## MED6 Mediator of RNA polymerase II transcription subunit 6, Chlorocebus sabaeus

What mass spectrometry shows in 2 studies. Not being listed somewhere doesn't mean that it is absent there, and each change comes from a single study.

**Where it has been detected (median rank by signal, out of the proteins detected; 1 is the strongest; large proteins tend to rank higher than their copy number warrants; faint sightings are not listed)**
- Vero E6 cells — no. 4100 of 6100 (1 study)
- Vero E6 cells (Chlorocebus sabaeus with Severe acute respiratory syndrome coronavirus 2) — no. 4300 of 6100 (1 study)
- COS-7 cells — no. 5200 of 7900 (1 study)